# CS domain protein, putative (PF3D7_0813200), Plasmodium falciparum [Q8IAW7]

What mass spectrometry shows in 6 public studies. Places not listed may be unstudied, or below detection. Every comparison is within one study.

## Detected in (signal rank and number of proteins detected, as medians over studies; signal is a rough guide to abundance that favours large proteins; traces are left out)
• cultured cells | rank 1200 of 3800 (2 studies, 890 to 1500)
• stage V gametocytes | rank 940 of 2300 (1 study)
• asexual blood stage (Plasmodium falciparum with Homo sapiens) | rank 1700 of 5900 (1 study)
• gametocytes | rank 1800 of 4300 (1 study)

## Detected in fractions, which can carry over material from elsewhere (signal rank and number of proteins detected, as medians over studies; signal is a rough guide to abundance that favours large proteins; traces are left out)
• gametocytes, 25-35% sucrose fraction | rank 400 of 1600 (1 study)

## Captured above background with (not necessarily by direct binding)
• streptavidin pull-downs from asynchronous blood-stage Plasmodium falciparum parasites with endogenously tagged AP4 mu subunit and C-terminally fused miniTurbo; rapalog vs no rapalog (C-terminal miniTurbo): 2.3x (n=2)
• streptavidin pull-downs from asynchronous blood-stage Plasmodium falciparum parasites with endogenously tagged AP4 mu subunit and N-terminally fused miniTurbo; rapalog vs no rapalog (N-terminal miniTurbo): 2.3x (n=2)